ABl Interactor homolog (abi-1) in Caenorhabditis elegans [Q10929]

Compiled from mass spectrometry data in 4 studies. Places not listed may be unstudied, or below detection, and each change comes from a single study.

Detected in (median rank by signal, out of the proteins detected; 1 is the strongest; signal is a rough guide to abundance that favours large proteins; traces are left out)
embryo [#1300 of 1900 (1 study)]
whole organism [#2100 of 4800 (2 studies, 1800 to 2400)]

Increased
day 5 vs day 1 of adulthood, wild type, in whole adult C. elegans worms: 1.6x (n=4)